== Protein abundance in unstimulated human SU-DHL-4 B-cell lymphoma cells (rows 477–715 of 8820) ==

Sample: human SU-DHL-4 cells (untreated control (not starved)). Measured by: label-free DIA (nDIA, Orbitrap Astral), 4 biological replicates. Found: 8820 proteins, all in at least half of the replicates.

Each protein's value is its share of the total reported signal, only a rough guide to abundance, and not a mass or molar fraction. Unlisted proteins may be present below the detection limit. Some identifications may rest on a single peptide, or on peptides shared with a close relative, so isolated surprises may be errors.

Serine/arginine-rich splicing factor 2 (SRSF2) [Q01130]: 0.038%; Large ribosomal subunit protein eL24 (RPL24) [P83731]: 0.038%; Protein tyrosine phosphatase receptor type C-associated protein (PTPRCAP) [Q14761]: 0.037%; Splicing factor U2AF 65 kDa subunit (U2AF2) [P26368]: 0.037%; Talin-1 (TLN1) [Q9Y490]: 0.037%; Spermidine synthase (SRM) [P19623]: 0.037%; Proteasome subunit beta type-2 (PSMB2) [P49721]: 0.037%; Pre-mRNA-processing factor 19 (PRPF19) [Q9UMS4]: 0.037%; Mitochondrial import receptor subunit TOM40 homolog (TOMM40) [O96008]: 0.037%; Actin-related protein 2/3 complex subunit 5 (ARPC5) [O15511]: 0.037%; Deoxyuridine 5'-triphosphate nucleotidohydrolase, mitochondrial (DUT) [P33316]: 0.037%; Drebrin (DBN1) [Q16643]: 0.037%; Large ribosomal subunit protein eL20 (RPL18A) [Q02543]: 0.037%; 26S proteasome regulatory subunit 8 (PSMC5) [P62195]: 0.036%; Hsp90 co-chaperone Cdc37 (CDC37) [Q16543]: 0.036%; Eukaryotic translation initiation factor 3 subunit A (EIF3A) [Q14152]: 0.036%; Calpain-1 catalytic subunit (CAPN1) [P07384]: 0.036%; Dolichyl-diphosphooligosaccharide--protein glycosyltransferase 48 kDa subunit (DDOST) [P39656]: 0.036%; Splicing factor 3B subunit 1 (SF3B1) [O75533]: 0.036%; Heterochromatin protein 1-binding protein 3 (HP1BP3) [Q5SSJ5]: 0.036%; T-complex protein 1 subunit epsilon (CCT5) [P48643]: 0.036%; Lamin-B2 (LMNB2) [Q03252]: 0.036%; DNA replication licensing factor MCM6 (MCM6) [Q14566]: 0.036%; Translin (TSN) [Q15631]: 0.036%.
Methionine--tRNA ligase, cytoplasmic (MARS1) [P56192]: 0.036%; Cleavage and polyadenylation specificity factor subunit 6 (CPSF6) [Q16630]: 0.036%; Splicing factor 3B subunit 3 (SF3B3) [Q15393]: 0.036%; Nucleolar RNA helicase 2 (DDX21) [Q9NR30]: 0.036%; Alpha-actinin-1 (ACTN1) [P12814]: 0.036%; RNA-binding protein FUS (FUS) [P35637]: 0.036%; ATP synthase F(0) complex subunit k, mitochondrial (ATP5MK) [Q96IX5]: 0.036%; 26S proteasome regulatory subunit 6A (PSMC3) [P17980]: 0.036%; General transcription factor II-I (GTF2I) [P78347]: 0.036%; Annexin A11 (ANXA11) [P50995]: 0.035%; Eukaryotic peptide chain release factor subunit 1 (ETF1) [P62495]: 0.035%; 28 kDa heat- and acid-stable phosphoprotein (PDAP1) [Q13442]: 0.035%; DNA replication licensing factor MCM2 (MCM2) [P49736]: 0.035%; Heterogeneous nuclear ribonucleoprotein H3 (HNRNPH3) [P31942]: 0.035%; Voltage-gated monoatomic cation channel TMEM109 (TMEM109) [Q9BVC6]: 0.035%; Eukaryotic translation initiation factor 3 subunit K (EIF3K) [Q9UBQ5]: 0.035%; Actin-related protein 2/3 complex subunit 5-like protein (ARPC5L) [Q9BPX5]: 0.035%; Jupiter microtubule associated homolog 2 (JPT2) [Q9H910]: 0.035%; Importin-7 (IPO7) [O95373]: 0.035%; Guanine nucleotide-binding protein G(I)/G(S)/G(T) subunit beta-2 (GNB2) [P62879]: 0.034%; Ran-specific GTPase-activating protein (RANBP1) [P43487]: 0.034%; Ras-related C3 botulinum toxin substrate 2 (RAC2) [P15153]: 0.034%; Calcium-regulated heat-stable protein 1 (CARHSP1) [Q9Y2V2]: 0.034%; Far upstream element-binding protein 1 (FUBP1) [Q96AE4]: 0.034%.
Dihydropyrimidinase-related protein 3 (DPYSL3) [Q14195]: 0.034%; Sodium/potassium-transporting ATPase subunit alpha-1 (ATP1A1) [P05023]: 0.034%; U2 small nuclear ribonucleoprotein A' (SNRPA1) [P09661]: 0.034%; 3-ketoacyl-CoA thiolase, mitochondrial (ACAA2) [P42765]: 0.034%; Obg-like ATPase 1 (OLA1) [Q9NTK5]: 0.034%; Perilipin-3 (PLIN3) [O60664]: 0.034%; Spliceosome RNA helicase DDX39B (DDX39B) [Q13838]: 0.034%; Glyoxylate reductase/hydroxypyruvate reductase (GRHPR) [Q9UBQ7]: 0.034%; Eukaryotic translation initiation factor 3 subunit I (EIF3I) [Q13347]: 0.034%; NAD-dependent malic enzyme, mitochondrial (ME2) [P23368]: 0.034%; Platelet-activating factor acetylhydrolase IB subunit alpha2 (PAFAH1B2) [P68402]: 0.034%; 2,4-dienoyl-CoA reductase [(3E)-enoyl-CoA-producing], mitochondrial (DECR1) [Q16698]: 0.034%; DNA topoisomerase 2-beta (TOP2B) [Q02880]: 0.034%; Serine/threonine-protein kinase PAK 2 (PAK2) [Q13177]: 0.034%; DNA replication licensing factor MCM3 (MCM3) [P25205]: 0.034%; ATP synthase peripheral stalk subunit F6, mitochondrial (ATP5PF) [P18859]: 0.034%; Histone H2A type 2-B (H2AC21) [Q8IUE6]: 0.034%; Protein SGT1 homolog (SUGT1) [Q9Y2Z0]: 0.034%; Asparagine synthetase [glutamine-hydrolyzing] (ASNS) [P08243]: 0.033%; Eukaryotic translation initiation factor 3 subunit G (EIF3G) [O75821]: 0.033%; Heterogeneous nuclear ribonucleoprotein F (HNRNPF) [P52597]: 0.033%; Protein arginine N-methyltransferase 1 (PRMT1) [Q99873]: 0.033%; Eukaryotic translation initiation factor 3 subunit C (EIF3C) [Q99613]: 0.033%; Proteasome subunit beta type-1 (PSMB1) [P20618]: 0.033%.
Dolichyl-diphosphooligosaccharide--protein glycosyltransferase subunit 2 (RPN2) [P04844]: 0.033%; Histone-binding protein RBBP7 (RBBP7) [Q16576]: 0.033%; Replication protein A 70 kDa DNA-binding subunit (RPA1) [P27694]: 0.033%; Serine-threonine kinase receptor-associated protein (STRAP) [Q9Y3F4]: 0.033%; Heterogeneous nuclear ribonucleoprotein A/B (HNRNPAB) [Q99729]: 0.033%; Proteasome subunit beta type-3 (PSMB3) [P49720]: 0.033%; ATP-dependent 6-phosphofructokinase, liver type (PFKL) [P17858]: 0.033%; Cytoplasmic dynein 1 heavy chain 1 (DYNC1H1) [Q14204]: 0.033%; Ras-related protein Rab-2A (RAB2A) [P61019]: 0.033%; ATPase GET3 (GET3) [O43681]: 0.033%; Proliferation marker protein Ki-67 (MKI67) [P46013]: 0.033%; Methionine adenosyltransferase 2 subunit beta (MAT2B) [Q9NZL9]: 0.033%; Ubiquitin thioesterase OTUB1 (OTUB1) [Q96FW1]: 0.033%; ADP-ribosylation factor 4 (ARF4) [P18085]: 0.033%; Ubiquitin-conjugating enzyme E2 K (UBE2K) [P61086]: 0.033%; Arginine--tRNA ligase, cytoplasmic (RARS1) [P54136]: 0.033%; Eukaryotic translation initiation factor 4 gamma 1 (EIF4G1) [Q04637]: 0.033%; Ubiquitin-conjugating enzyme E2 L3 (UBE2L3) [P68036]: 0.033%; Large ribosomal subunit protein eL28 (RPL28) [P46779]: 0.032%; TAR DNA-binding protein 43 (TARDBP) [Q13148]: 0.032%; Sideroflexin-1 (SFXN1) [Q9H9B4]: 0.032%; Cytochrome c oxidase subunit 5A, mitochondrial (COX5A) [P20674]: 0.032%; Transcription intermediary factor 1-beta (TRIM28) [Q13263]: 0.032%; Eukaryotic translation initiation factor 3 subunit L (EIF3L) [Q9Y262]: 0.032%.
Proliferating cell nuclear antigen (PCNA) [P12004]: 0.032%; Lysosome-associated membrane glycoprotein 1 (LAMP1) [P11279]: 0.032%; Cytochrome b-c1 complex subunit 1, mitochondrial (UQCRC1) [P31930]: 0.032%; Microtubule-associated protein 4 (MAP4) [P27816]: 0.032%; Tight junction protein 1 (TJP1) [Q07157]: 0.032%; 26S proteasome non-ATPase regulatory subunit 4 (PSMD4) [P55036]: 0.032%; Leukotriene A-4 hydrolase (LTA4H) [P09960]: 0.032%; 26S proteasome non-ATPase regulatory subunit 2 (PSMD2) [Q13200]: 0.032%; Small ribosomal subunit protein eS17 (RPS17) [P08708]: 0.031%; Small ribosomal subunit protein uS19 (RPS15) [P62841]: 0.031%; Septin-7 (SEPTIN7) [Q16181]: 0.031%; Tumor protein D54 (TPD52L2) [O43399]: 0.031%; Translation machinery-associated protein 7B (TMA7B) [A0A024R1R8]: 0.031%; Dihydrolipoyl dehydrogenase, mitochondrial (DLD) [P09622]: 0.031%; eIF5-mimic protein 2 (BZW1) [Q7L1Q6]: 0.031%; Transformer-2 protein homolog beta (TRA2B) [P62995]: 0.031%; ADP-ribosylation factor 6 (ARF6) [P62330]: 0.031%; 26S proteasome non-ATPase regulatory subunit 14 (PSMD14) [O00487]: 0.031%; Pre-mRNA-processing-splicing factor 8 (PRPF8) [Q6P2Q9]: 0.031%; Serine/threonine-protein phosphatase PGAM5, mitochondrial (PGAM5) [Q96HS1]: 0.031%; Signal recognition particle receptor subunit beta (SRPRB) [Q9Y5M8]: 0.031%; DNA replication licensing factor MCM5 (MCM5) [P33992]: 0.031%; Ras-related protein Rab-14 (RAB14) [P61106]: 0.031%; 26S proteasome non-ATPase regulatory subunit 11 (PSMD11) [O00231]: 0.031%.
Replication factor C subunit 4 (RFC4) [P35249]: 0.031%; Ribosomal L1 domain-containing protein 1 (RSL1D1) [O76021]: 0.031%; ATP synthase F(0) complex subunit f, mitochondrial (ATP5MF) [P56134]: 0.031%; DNA replication licensing factor MCM7 (MCM7) [P33993]: 0.031%; eIF5-mimic protein 1 (BZW2) [Q9Y6E2]: 0.03%; H/ACA ribonucleoprotein complex subunit 1 (GAR1) [Q9NY12]: 0.03%; Regulator of chromosome condensation (RCC1) [P18754]: 0.03%; ATP synthase F(1) complex subunit delta, mitochondrial (ATP5F1D) [P30049]: 0.03%; Solute carrier family 2, facilitated glucose transporter member 1 (SLC2A1) [P11166]: 0.03%; Eukaryotic translation initiation factor 5 (EIF5) [P55010]: 0.03%; Quinone oxidoreductase (CRYZ) [Q08257]: 0.03%; Hydroxymethylglutaryl-CoA synthase, mitochondrial (HMGCS2) [P54868]: 0.03%; Sodium/potassium-transporting ATPase subunit beta-3 (ATP1B3) [P54709]: 0.03%; BUB3-interacting and GLEBS motif-containing protein ZNF207 (ZNF207) [O43670]: 0.03%; Delta(3,5)-Delta(2,4)-dienoyl-CoA isomerase, mitochondrial (ECH1) [Q13011]: 0.03%; Programmed cell death protein 4 (PDCD4) [Q53EL6]: 0.03%; Proteasome subunit beta type-5 (PSMB5) [P28074]: 0.03%; Eukaryotic translation initiation factor 5B (EIF5B) [O60841]: 0.03%; Ribose-phosphate pyrophosphokinase 2 (PRPS2) [P11908]: 0.03%; Ras GTPase-activating protein-binding protein 1 (G3BP1) [Q13283]: 0.03%; Thymosin beta-4 (TMSB4X) [P62328]: 0.03%; Ubiquitin-conjugating enzyme E2 variant 1 (UBE2V1) [Q13404]: 0.03%; Putative heat shock protein HSP 90-beta-3 (HSP90AB3P) [Q58FF7]: 0.03%; NEDD8-conjugating enzyme Ubc12 (UBE2M) [P61081]: 0.03%.
Ribose-phosphate pyrophosphokinase 1 (PRPS1) [P60891]: 0.03%; ATP synthase F(0) complex subunit e, mitochondrial (ATP5ME) [P56385]: 0.03%; Platelet-activating factor acetylhydrolase IB subunit beta (PAFAH1B1) [P43034]: 0.03%; Coatomer subunit beta' (COPB2) [P35606]: 0.03%; Peptidyl-prolyl cis-trans isomerase FKBP3 (FKBP3) [Q00688]: 0.03%; PC4 and SFRS1-interacting protein (PSIP1) [O75475]: 0.03%; Eukaryotic initiation factor 4A-III (EIF4A3) [P38919]: 0.03%; Lactoylglutathione lyase (GLO1) [Q04760]: 0.029%; Apoptosis inhibitor 5 (API5) [Q9BZZ5]: 0.029%; EH domain-containing protein 1 (EHD1) [Q9H4M9]: 0.029%; Septin-9 (SEPTIN9) [Q9UHD8]: 0.029%; Glucosidase 2 subunit beta (PRKCSH) [P14314]: 0.029%; Putative RNA-binding protein Luc7-like 2 (LUC7L2) [Q9Y383]: 0.029%; Sigma intracellular receptor 2 (TMEM97) [Q5BJF2]: 0.029%; Peptidyl-prolyl cis-trans isomerase H (PPIH) [O43447]: 0.029%; Large ribosomal subunit protein eL30 (RPL30) [P62888]: 0.029%; Ubiquitin-like protein NEDD8 (NEDD8) [Q15843]: 0.029%; U2 snRNP-associated SURP motif-containing protein (U2SURP) [O15042]: 0.029%; Bleomycin hydrolase (BLMH) [Q13867]: 0.029%; Splicing factor 3A subunit 3 (SF3A3) [Q12874]: 0.029%; DNA topoisomerase 2-alpha (TOP2A) [P11388]: 0.029%; Replication protein A 14 kDa subunit (RPA3) [P35244]: 0.029%; Programmed cell death 6-interacting protein (PDCD6IP) [Q8WUM4]: 0.029%; 26S proteasome non-ATPase regulatory subunit 3 (PSMD3) [O43242]: 0.029%.
Actin-like protein 6B (ACTL6B) [O94805]: 0.029%; Nucleolar protein 58 (NOP58) [Q9Y2X3]: 0.029%; Cysteine and glycine-rich protein 1 (CSRP1) [P21291]: 0.029%; Mitochondrial import inner membrane translocase subunit TIM44 (TIMM44) [O43615]: 0.029%; RNA-binding protein Raly (RALY) [Q9UKM9]: 0.029%; Protein PBDC1 (PBDC1) [Q9BVG4]: 0.029%; Ras-related protein Rab-35 (RAB35) [Q15286]: 0.029%; Endothelial differentiation-related factor 1 (EDF1) [O60869]: 0.029%; Heterogeneous nuclear ribonucleoprotein U-like protein 2 (HNRNPUL2) [Q1KMD3]: 0.029%; Coatomer subunit delta (ARCN1) [P48444]: 0.028%; F-actin-capping protein subunit alpha-2 (CAPZA2) [P47755]: 0.028%; Scaffold attachment factor B2 (SAFB2) [Q14151]: 0.028%; dCTP pyrophosphatase 1 (DCTPP1) [Q9H773]: 0.028%; Exportin-1 (XPO1) [O14980]: 0.028%; Bifunctional glutamate/proline--tRNA ligase (EPRS1) [P07814]: 0.028%; DNA-binding protein inhibitor ID-1 (ID1) [P41134]: 0.028%; Ubiquitin-fold modifier 1 (UFM1) [P61960]: 0.028%; Tyrosine-protein kinase Yes (YES1) [P07947]: 0.028%; Glutathione reductase, mitochondrial (GSR) [P00390]: 0.028%; SRA stem-loop-interacting RNA-binding protein, mitochondrial (SLIRP) [Q9GZT3]: 0.028%; Coatomer subunit zeta-1 (COPZ1) [P61923]: 0.028%; DnaJ homolog subfamily A member 1 (DNAJA1) [P31689]: 0.028%; Hematopoietic lineage cell-specific protein (HCLS1) [P14317]: 0.028%; Mitochondrial 2-oxoglutarate/malate carrier protein (SLC25A11) [Q02978]: 0.028%.
Eukaryotic translation initiation factor 3 subunit J (EIF3J) [O75822]: 0.028%; Signal recognition particle 9 kDa protein (SRP9) [P49458]: 0.028%; Serine/arginine-rich splicing factor 7 (SRSF7) [Q16629]: 0.028%; DNA damage-binding protein 1 (DDB1) [Q16531]: 0.028%; Mitotic checkpoint protein BUB3 (BUB3) [O43684]: 0.028%; Signal peptidase complex catalytic subunit SEC11A (SEC11A) [P67812]: 0.028%; Phenylalanine--tRNA ligase beta subunit (FARSB) [Q9NSD9]: 0.028%; Dynamin-3 (DNM3) [Q9UQ16]: 0.028%; FACT complex subunit SPT16 (SUPT16H) [Q9Y5B9]: 0.028%; Non-histone chromosomal protein HMG-14 (HMGN1) [P05114]: 0.028%; Histidine--tRNA ligase, cytoplasmic (HARS1) [P12081]: 0.028%; Proteolipid protein 2 (PLP2) [Q04941]: 0.028%; Eukaryotic translation initiation factor 2 subunit 1 (EIF2S1) [P05198]: 0.028%; Protein arginine N-methyltransferase 5 (PRMT5) [O14744]: 0.028%; Eukaryotic translation initiation factor 1b (EIF1B) [O60739]: 0.028%; Peroxisomal multifunctional enzyme type 2 (HSD17B4) [P51659]: 0.028%; RNA-binding protein RO60 (RO60) [P10155]: 0.028%; Myb-binding protein 1A (MYBBP1A) [Q9BQG0]: 0.028%; Cytochrome c1, heme protein, mitochondrial (CYC1) [P08574]: 0.028%; Cytochrome b5 type B (CYB5B) [O43169]: 0.027%; Protein-L-isoaspartate(D-aspartate) O-methyltransferase (PCMT1) [P22061]: 0.027%; Serine/threonine-protein phosphatase 2A 55 kDa regulatory subunit B alpha isoform (PPP2R2A) [P63151]: 0.027%; Copine-3 (CPNE3) [O75131]: 0.027%; Elongin-B (ELOB) [Q15370]: 0.027%.
Glycylpeptide N-tetradecanoyltransferase 1 (NMT1) [P30419]: 0.027%; 26S proteasome regulatory subunit 7 (PSMC2) [P35998]: 0.027%; Vesicular integral-membrane protein VIP36 (LMAN2) [Q12907]: 0.027%; Guanine nucleotide-binding protein G(i) subunit alpha-2 (GNAI2) [P04899]: 0.027%; Eukaryotic translation initiation factor 3 subunit E (EIF3E) [P60228]: 0.027%; Proteasome activator complex subunit 2 (PSME2) [Q9UL46]: 0.027%; Nucleosome assembly protein 1-like 4 (NAP1L4) [Q99733]: 0.027%; Dynamin-1-like protein (DNM1L) [O00429]: 0.027%; Protein CDV3 homolog (CDV3) [Q9UKY7]: 0.027%; Splicing factor 3B subunit 2 (SF3B2) [Q13435]: 0.027%; Nucleolar protein 56 (NOP56) [O00567]: 0.027%; Deoxycytidine kinase (DCK) [P27707]: 0.027%; RNA-binding protein 14 (RBM14) [Q96PK6]: 0.027%; Eukaryotic translation initiation factor 4H (EIF4H) [Q15056]: 0.027%; 26S proteasome non-ATPase regulatory subunit 1 (PSMD1) [Q99460]: 0.027%; Chromodomain-helicase-DNA-binding protein 4 (CHD4) [Q14839]: 0.027%; Serine/threonine-protein kinase 24 (STK24) [Q9Y6E0]: 0.027%; Reticulon-4 (RTN4) [Q9NQC3]: 0.027%; ATP-dependent RNA helicase DDX1 (DDX1) [Q92499]: 0.027%; ATP-dependent RNA helicase DHX15 (DHX15) [O43143]: 0.027%; Small COPII coat GTPase SAR1A (SAR1A) [Q9NR31]: 0.027%; 6-phosphogluconolactonase (PGLS) [O95336]: 0.027%; (E3-independent) E2 ubiquitin-conjugating enzyme (UBE2O) [Q9C0C9]: 0.027%.